**moaC (Cyclic pyranopterin monophosphate synthase) in Pseudomonas aeruginosa**

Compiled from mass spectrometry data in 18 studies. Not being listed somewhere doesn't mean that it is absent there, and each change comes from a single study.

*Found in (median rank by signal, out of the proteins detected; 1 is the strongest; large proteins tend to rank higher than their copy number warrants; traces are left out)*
• cultured cells: rank 1200 of 2800 (15 studies, middle half 960 to 1500)
• cultured cells (Pseudomonas aeruginosa with Pseudomonas phage phiKZ): rank 1600 of 3000 (2 studies, 1400 to 1800)
• cultured cells (Pseudomonas aeruginosa with Pseudomonas phage WCHPA-P1): rank 1900 of 3400 (1 study)
• intracellular in epithelial cells (Pseudomonas aeruginosa with Homo sapiens): rank 2500 of 4200 (1 study)

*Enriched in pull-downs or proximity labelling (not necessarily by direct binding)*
• heme probe IW39 vs DMSO, cells grown in minimal medium — probe-labelled, biotin-enriched proteins from Pseudomonas aeruginosa PAO1 cells — 2.7× (n=4)